# Cytidine deaminase (NCU08359) in Neurospora crassa

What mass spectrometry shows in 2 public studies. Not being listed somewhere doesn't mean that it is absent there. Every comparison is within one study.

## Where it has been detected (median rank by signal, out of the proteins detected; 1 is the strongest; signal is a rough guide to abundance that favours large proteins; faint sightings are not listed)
conidia; #1700 of 3600 (1 study)
mycelium; #1800 of 3600 (1 study)
cultured cells; #1900 of 3600 (1 study)